**Bos taurus CDH17 (CDH17 protein) [A6H7H6]**

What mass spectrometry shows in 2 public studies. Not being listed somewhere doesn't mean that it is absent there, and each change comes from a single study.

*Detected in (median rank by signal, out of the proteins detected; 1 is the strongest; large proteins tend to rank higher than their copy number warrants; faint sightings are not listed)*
MDBK cells [no. 970 of 3100 (1 study)]
MDBK cells (Bos taurus with Caprine alphaherpesvirus 1) [no. 1100 of 3100 (1 study)]

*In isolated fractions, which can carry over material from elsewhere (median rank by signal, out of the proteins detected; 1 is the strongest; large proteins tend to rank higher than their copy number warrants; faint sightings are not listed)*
uterine fluid, extracellular vesicles [no. 280 of 2100 (1 study)]